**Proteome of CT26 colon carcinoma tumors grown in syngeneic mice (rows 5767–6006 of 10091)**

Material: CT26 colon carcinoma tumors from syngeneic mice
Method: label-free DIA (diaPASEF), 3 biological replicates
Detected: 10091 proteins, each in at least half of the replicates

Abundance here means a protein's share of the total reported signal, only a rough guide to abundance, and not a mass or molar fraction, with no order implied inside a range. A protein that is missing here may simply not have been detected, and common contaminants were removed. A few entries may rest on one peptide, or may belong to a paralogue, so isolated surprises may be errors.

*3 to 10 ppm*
{"gene": "Abhd13", "name": "Protein ABHD13"}
{"gene": "Abi2", "name": "Abl interactor 2"}
{"gene": "Agtpbp1", "name": "Cytosolic carboxypeptidase 1"}
{"gene": "Akirin1", "name": "Akirin-1"}
{"gene": "Alg13", "name": "UDP-N-acetylglucosamine transferase subunit ALG13"}
{"gene": "Alg6", "name": "Dolichyl pyrophosphate Man9GlcNAc2 alpha-1,3-glucosyltransferase"}
{"gene": "Ankmy2", "name": "Ankyrin repeat and MYND domain-containing protein 2"}
{"gene": "Ankrd52", "name": "Serine/threonine-protein phosphatase 6 regulatory ankyrin repeat subunit C"}
{"gene": "Apom", "name": "Apolipoprotein M"}
{"gene": "Arb2a", "name": "Cotranscriptional regulator ARB2A"}
{"gene": "Arfip2", "name": "Arfaptin-2"}
{"gene": "Arg2", "name": "Arginase-2, mitochondrial"}
{"gene": "Arhgap30", "name": "Rho GTPase-activating protein 30"}
{"gene": "Arhgap35", "name": "Rho GTPase-activating protein 35"}
{"gene": "Atf1", "name": "Cyclic AMP-dependent transcription factor ATF-1"}
{"gene": "Atf2", "name": "Cyclic AMP-dependent transcription factor ATF-2"}
{"gene": "Atg12", "name": "Ubiquitin-like protein ATG12"}
{"gene": "Atxn1", "name": "Ataxin-1"}
{"gene": "Aven", "name": "Cell death regulator Aven"}
{"gene": "B4galt7", "name": "Beta-1,4-galactosyltransferase 7"}
{"gene": "Bcl2l11", "name": "Bcl-2-like protein 11"}
{"gene": "Borcs6", "name": "BLOC-1-related complex subunit 6"}
{"gene": "Brms1l", "name": "Breast cancer metastasis-suppressor 1-like protein"}
{"gene": "Ccdc171", "name": "Coiled-coil domain-containing protein 171"}
{"gene": "Ccpg1", "name": "Cell cycle progression protein 1"}
{"gene": "Cd276", "name": "CD276 antigen"}
{"gene": "Cdc34", "name": "Ubiquitin-conjugating enzyme E2 R1"}
{"gene": "Cdv3", "name": "Protein CDV3"}
{"gene": "Cenpk", "name": "Centromere protein K"}
{"gene": "Chst1", "name": "Carbohydrate sulfotransferase 1"}
{"gene": "Clock", "name": "Circadian locomoter output cycles protein kaput"}
{"gene": "Cmtm4", "name": "CKLF-like MARVEL transmembrane domain-containing protein 4"}
{"gene": "Col16a1", "name": "Collagen alpha-1(XVI) chain"}
{"gene": "Copz2", "name": "Coatomer subunit zeta-2"}
{"gene": "Cox16", "name": "Cytochrome c oxidase assembly protein COX16 homolog, mitochondrial"}
{"gene": "Creld2", "name": "Protein disulfide isomerase Creld2"}
{"gene": "Cryl1", "name": "Lambda-crystallin homolog"}
{"gene": "Csf1r", "name": "Macrophage colony-stimulating factor 1 receptor"}
{"gene": "Cyld", "name": "Ubiquitin carboxyl-terminal hydrolase CYLD"}
{"gene": "Cyp4v2", "name": "Cytochrome P450 4V2"}
{"gene": "Cyp7b1", "name": "Cytochrome P450 7B1"}
{"gene": "D17h6s53e", "name": "Uncharacterized protein C6orf47 homolog"}
{"gene": "Dcp1a", "name": "mRNA-decapping enzyme 1A"}
{"gene": "Dip2a", "name": "Disco-interacting protein 2 homolog A"}
{"gene": "Dmac2l", "name": "ATP synthase subunit s, mitochondrial"}
{"gene": "Dnajb2", "name": "DnaJ homolog subfamily B member 2"}
{"gene": "Dnajc21", "name": "DnaJ homolog subfamily C member 21"}
{"gene": "Dock6", "name": "Dedicator of cytokinesis protein 6"}
{"gene": "Dusp3", "name": "Dual specificity protein phosphatase 3"}
{"gene": "Egfr", "name": "Epidermal growth factor receptor"}
{"gene": "Emilin1", "name": "EMILIN-1"}
{"gene": "Entpd6", "name": "Ectonucleoside triphosphate diphosphohydrolase 6"}
{"gene": "Ep300", "name": "Histone acetyltransferase p300"}
{"gene": "Epb41l1", "name": "Band 4.1-like protein 1"}
{"gene": "Ercc4", "name": "DNA repair endonuclease XPF"}
{"gene": "Exd2", "name": "Exonuclease 3'-5' domain-containing protein 2"}
{"gene": "F5", "name": "Coagulation factor V"}
{"gene": "Fads3", "name": "Fatty acid desaturase 3"}
{"gene": "Fam234b", "name": "Protein FAM234B"}
{"gene": "Fancd2", "name": "Fanconi anemia group D2 protein homolog"}
{"gene": "Farp2", "name": "FERM, ARHGEF and pleckstrin domain-containing protein 2"}
{"gene": "Fbxo28", "name": "F-box only protein 28"}
{"gene": "Fbxo3", "name": "F-box only protein 3"}
{"gene": "Fbxw11", "name": "F-box/WD repeat-containing protein 11"}
{"gene": "Fcn1", "name": "Ficolin-1"}
{"gene": "Foxk2", "name": "Forkhead box protein K2"}
{"gene": "Garnl3", "name": "GTPase-activating Rap/Ran-GAP domain-like protein 3"}
{"gene": "Gas7", "name": "Growth arrest-specific protein 7"}
{"gene": "Gca", "name": "Grancalcin"}
{"gene": "Ghr", "name": "Growth hormone receptor"}
{"gene": "Glrx2", "name": "Glutaredoxin-2, mitochondrial"}
{"gene": "Gna12", "name": "Guanine nucleotide-binding protein subunit alpha-12"}
{"gene": "Golga1", "name": "Golgin subfamily A member 1"}
{"gene": "Gpatch1", "name": "G patch domain-containing protein 1"}
{"gene": "Gpcpd1", "name": "Glycerophosphocholine phosphodiesterase GPCPD1"}
{"gene": "Gpsm3", "name": "G-protein-signaling modulator 3"}
{"gene": "Gtf2e2", "name": "General transcription factor IIE subunit 2"}
{"gene": "Gtf2h2", "name": "General transcription factor IIH subunit 2"}
{"gene": "H2-Q7", "name": "H-2 class I histocompatibility antigen, Q7 alpha chain"}
{"gene": "H2-T23", "name": "H-2 class I histocompatibility antigen, D-37 alpha chain"}
{"gene": "Habp2", "name": "Factor VII-activating protease"}
{"gene": "Haus7", "name": "HAUS augmin-like complex subunit 7"}
{"gene": "Hdhd3", "name": "Haloacid dehalogenase-like hydrolase domain-containing protein 3"}
{"gene": "Hmces", "name": "Abasic site processing protein HMCES"}
{"gene": "Hus1", "name": "Checkpoint protein HUS1"}
{"gene": "Hycc1", "name": "Hyccin"}
{"gene": "Igkv5-48", "name": "Immunoglobulin kappa variable 5-48"}
{"gene": "Inpp5a", "name": "Inositol polyphosphate-5-phosphatase A"}
{"gene": "Itga2", "name": "Integrin alpha-2"}
{"gene": "Jak3", "name": "Tyrosine-protein kinase JAK3"}
{"gene": "Josd2", "name": "Josephin-2"}
{"gene": "Jun", "name": "Transcription factor Jun"}
{"gene": "Katna1", "name": "Katanin p60 ATPase-containing subunit A1"}
{"gene": "Kcmf1", "name": "E3 ubiquitin-protein ligase KCMF1"}
{"gene": "Kcnab2", "name": "Voltage-gated potassium channel subunit beta-2"}
{"gene": "Khdc4", "name": "KH homology domain-containing protein 4"}
{"gene": "Kifap3", "name": "Kinesin-associated protein 3"}
{"gene": "Krt8", "name": "Keratin, type II cytoskeletal 8"}
{"gene": "Lancl3", "name": "LanC-like protein 3"}
{"gene": "Leng8", "name": "Leukocyte receptor cluster member 8 homolog"}
{"gene": "Lpcat4", "name": "Lysophospholipid acyltransferase LPCAT4"}
{"gene": "Map3k4", "name": "Mitogen-activated protein kinase kinase kinase 4"}
{"gene": "Mbl1", "name": "Mannose-binding protein A"}
{"gene": "Med15", "name": "Mediator of RNA polymerase II transcription subunit 15"}
{"gene": "Metap1d", "name": "Methionine aminopeptidase 1D, mitochondrial"}
{"gene": "Mib1", "name": "E3 ubiquitin-protein ligase MIB1"}
{"gene": "Mief1", "name": "Mitochondrial dynamics protein MID51"}
{"gene": "Mitf", "name": "Microphthalmia-associated transcription factor"}
{"gene": "Mkrn1", "name": "E3 ubiquitin-protein ligase makorin-1"}
{"gene": "Mmp12", "name": "Macrophage metalloelastase"}
{"gene": "Mmp3", "name": "Stromelysin-1"}
{"gene": "Mrgbp", "name": "MRG/MORF4L-binding protein"}
{"gene": "Mrpl54", "name": "Large ribosomal subunit protein mL54"}
{"gene": "Ms4a6b", "name": "Membrane-spanning 4-domains subfamily A member 6B"}
{"gene": "Mterf4", "name": "Transcription termination factor 4, mitochondrial"}
{"gene": "Mtmr1", "name": "Phosphatidylinositol-3-phosphate phosphatase MTMR1"}
{"gene": "Mtmr14", "name": "Phosphatidylinositol-3,5-bisphosphate 3-phosphatase MTMR14"}
{"gene": "Mto1", "name": "5-taurinomethyluridine-[tRNA] synthase subunit MTO1, mitochondrial"}
{"gene": "Nab1", "name": "NGFI-A-binding protein 1"}
{"gene": "Ndufa4l2", "name": "NADH dehydrogenase [ubiquinone] 1 alpha subcomplex subunit 4-like 2"}
{"gene": "Neu1", "name": "Sialidase-1"}
{"gene": "Nme7", "name": "Nucleoside diphosphate kinase homolog 7"}
{"gene": "Npl", "name": "N-acetylneuraminate lyase"}
{"gene": "Npr1", "name": "Atrial natriuretic peptide receptor 1"}
{"gene": "Nsl1", "name": "Kinetochore-associated protein NSL1 homolog"}
{"gene": "Nsmce2", "name": "E3 SUMO-protein ligase NSE2"}
{"gene": "Nudt14", "name": "Uridine diphosphate glucose pyrophosphatase NUDT14"}
{"gene": "Nufip2", "name": "FMR1-interacting protein NUFIP2"}
{"gene": "Obi1", "name": "ORC ubiquitin ligase 1"}
{"gene": "Osbpl2", "name": "Oxysterol-binding protein-related protein 2"}
{"gene": "Otud6b", "name": "Deubiquitinase OTUD6B"}
{"gene": "P2ry2", "name": "P2Y purinoceptor 2"}
{"gene": "Pafah2", "name": "Platelet-activating factor acetylhydrolase 2, cytoplasmic"}
{"gene": "Pank3", "name": "Pantothenate kinase 3"}
{"gene": "Pars2", "name": "Probable proline--tRNA ligase, mitochondrial"}
{"gene": "Pask", "name": "PAS domain-containing serine/threonine-protein kinase"}
{"gene": "Pdzd11", "name": "PDZ domain-containing protein 11"}
{"gene": "Phf1", "name": "PHD finger protein 1"}
{"gene": "Phrf1", "name": "PHD and RING finger domain-containing protein 1"}
{"gene": "Phyhd1", "name": "Phytanoyl-CoA dioxygenase domain-containing protein 1"}
{"gene": "Pik3ca", "name": "Phosphatidylinositol 4,5-bisphosphate 3-kinase catalytic subunit alpha isoform"}
{"gene": "Pip5k1c", "name": "Phosphatidylinositol 4-phosphate 5-kinase type-1 gamma"}
{"gene": "Plin4", "name": "Perilipin-4"}
{"gene": "Pnpla6", "name": "Patatin-like phospholipase domain-containing protein 6"}
{"gene": "Porcn", "name": "Protein-serine O-palmitoleoyltransferase porcupine"}
{"gene": "Ppp1r37", "name": "Protein phosphatase 1 regulatory subunit 37"}
{"gene": "Prelid1", "name": "PRELI domain-containing protein 1, mitochondrial"}
{"gene": "Prkcb", "name": "Protein kinase C beta type"}
{"gene": "Pusl1", "name": "tRNA pseudouridine synthase-like 1"}
{"gene": "Q3TQI7", "name": "Splicing factor C9orf78 homolog"}
{"gene": "Q9D7E4", "name": "UPF0449 protein C19orf25 homolog"}
{"gene": "Qrich1", "name": "Transcriptional regulator QRICH1"}
{"gene": "Rassf2", "name": "Ras association domain-containing protein 2"}
{"gene": "Rbm15b", "name": "Putative RNA-binding protein 15B"}
{"gene": "Rbm33", "name": "RNA-binding protein 33"}
{"gene": "Rcbtb1", "name": "RCC1 and BTB domain-containing protein 1"}
{"gene": "Rchy1", "name": "RING finger and CHY zinc finger domain-containing protein 1"}
{"gene": "Rfwd3", "name": "E3 ubiquitin-protein ligase RFWD3"}
{"gene": "Riok2", "name": "Serine/threonine-protein kinase RIO2"}
{"gene": "Rlig1", "name": "RNA ligase 1"}
{"gene": "Rnasek", "name": "Ribonuclease kappa"}
{"gene": "Rnf170", "name": "E3 ubiquitin-protein ligase RNF170"}
{"gene": "Rnft1", "name": "E3 ubiquitin-protein ligase RNFT1"}
{"gene": "Rngtt", "name": "mRNA-capping enzyme"}
{"gene": "Rpl37", "name": "Large ribosomal subunit protein eL37"}
{"gene": "Rps6ka1", "name": "Ribosomal protein S6 kinase alpha-1"}
{"gene": "Rrp36", "name": "Ribosomal RNA processing protein 36 homolog"}
{"gene": "Rsrc1", "name": "Serine/Arginine-related protein 53"}
{"gene": "Rtn4ip1", "name": "NAD(P)H oxidoreductase RTN4IP1, mitochondrial"}
{"gene": "Rttn", "name": "Rotatin"}
{"gene": "Samd4a", "name": "Protein Smaug homolog 1"}
{"gene": "Samd4b", "name": "Protein Smaug homolog 2"}
{"gene": "Sbno2", "name": "Protein strawberry notch homolog 2"}
{"gene": "Scaf1", "name": "Splicing factor, arginine/serine-rich 19"}
{"gene": "Scly", "name": "Selenocysteine lyase"}
{"gene": "Serpina1d", "name": "Alpha-1-antitrypsin 1-4"}
{"gene": "Sfswap", "name": "Splicing factor, suppressor of white-apricot homolog"}
{"gene": "Sh3bgrl2", "name": "SH3 domain-binding glutamic acid-rich-like protein 2"}
{"gene": "Shtn1", "name": "Shootin-1"}
{"gene": "Sik2", "name": "Serine/threonine-protein kinase SIK2"}
{"gene": "Sirt5", "name": "NAD-dependent protein deacylase sirtuin-5, mitochondrial"}
{"gene": "Slc10a7", "name": "Sodium/bile acid cotransporter 7"}
{"gene": "Slc25a14", "name": "Brain mitochondrial carrier protein 1"}
{"gene": "Slc25a19", "name": "Mitochondrial thiamine pyrophosphate carrier"}
{"gene": "Slc35a3", "name": "UDP-N-acetylglucosamine transporter"}
{"gene": "Slc35b3", "name": "Adenosine 3'-phospho 5'-phosphosulfate transporter 2"}
{"gene": "Slc35b4", "name": "Nucleotide sugar transporter SLC35B4"}
{"gene": "Smdt1", "name": "Essential MCU regulator, mitochondrial"}
{"gene": "Smpd1", "name": "Sphingomyelin phosphodiesterase"}
{"gene": "Smyd3", "name": "Histone-lysine N-methyltransferase SMYD3"}
{"gene": "Snupn", "name": "Snurportin-1"}
{"gene": "Spast", "name": "Spastin"}
{"gene": "Sphk2", "name": "Sphingosine kinase 2"}
{"gene": "Stard7", "name": "StAR-related lipid transfer protein 7, mitochondrial"}
{"gene": "Steep1", "name": "STING ER exit protein"}
{"gene": "Strbp", "name": "Spermatid perinuclear RNA-binding protein"}
{"gene": "Sts", "name": "Steryl-sulfatase"}
{"gene": "Stx3", "name": "Syntaxin-3"}
{"gene": "Supt7l", "name": "STAGA complex 65 subunit gamma"}
{"gene": "Tanc1", "name": "Protein TANC1"}
{"gene": "Tbc1d2", "name": "TBC1 domain family member 2A"}
{"gene": "Tcn2", "name": "Transcobalamin-2"}
{"gene": "Tdrd3", "name": "Tudor domain-containing protein 3"}
{"gene": "Tdrd6", "name": "Tudor domain-containing protein 6"}
{"gene": "Telo2", "name": "Telomere length regulation protein TEL2 homolog"}
{"gene": "Tfe3", "name": "Transcription factor E3"}
{"gene": "Tgfb1", "name": "Transforming growth factor beta-1 proprotein"}
{"gene": "Thbs3", "name": "Thrombospondin-3"}
{"gene": "Thnsl1", "name": "Threonine synthase-like 1"}
{"gene": "Tlr7", "name": "Toll-like receptor 7"}
{"gene": "Tmem126b", "name": "Complex I assembly factor TMEM126B, mitochondrial"}
{"gene": "Tmem147", "name": "BOS complex subunit TMEM147"}
{"gene": "Tnfaip8l2", "name": "Tumor necrosis factor alpha-induced protein 8-like protein 2"}
{"gene": "Trim12a", "name": "Tripartite motif-containing protein 12A"}
{"gene": "Trip6", "name": "Thyroid receptor-interacting protein 6"}
{"gene": "Tsc1", "name": "Hamartin"}
{"gene": "Tsen15", "name": "tRNA-splicing endonuclease subunit Sen15"}
{"gene": "Tspan6", "name": "Tetraspanin-6"}
{"gene": "Ttc9", "name": "Tetratricopeptide repeat protein 9A"}
{"gene": "Ttf2", "name": "Transcription termination factor 2"}
{"gene": "Tubgcp6", "name": "Gamma-tubulin complex component 6"}
{"gene": "Ube2j2", "name": "Ubiquitin-conjugating enzyme E2 J2"}
{"gene": "Ubtd2", "name": "Ubiquitin domain-containing protein 2"}
{"gene": "Unk", "name": "RING finger protein unkempt homolog"}
{"gene": "Vcpkmt", "name": "Protein N-lysine methyltransferase METTL21D"}
{"gene": "Vipas39", "name": "Spermatogenesis-defective protein 39 homolog"}
{"gene": "Vps37a", "name": "Vacuolar protein sorting-associated protein 37A"}
{"gene": "Wwtr1", "name": "WW domain-containing transcription regulator protein 1"}
{"gene": "Yeats2", "name": "YEATS domain-containing protein 2"}
{"gene": "Zc3h10", "name": "Zinc finger CCCH domain-containing protein 10"}
{"gene": "Zdhhc4", "name": "Palmitoyltransferase ZDHHC4"}
{"gene": "Zer1", "name": "Protein zer-1 homolog"}
{"gene": "Zfyve1", "name": "Zinc finger FYVE domain-containing protein 1"}
{"gene": "Zmat2", "name": "Zinc finger matrin-type protein 2"}
{"gene": "Znf131", "name": "Zinc finger protein 131"}
{"gene": "Znf511", "name": "Zinc finger protein 511"}
{"gene": "Znf706", "name": "Zinc finger protein 706"}
{"gene": "Znf771", "name": "Zinc finger protein 771"}
{"gene": "Zranb2", "name": "Zinc finger Ran-binding domain-containing protein 2"}
{"gene": "Zwint", "name": "Outer kinetochore KNL1 complex subunit ZWINT"}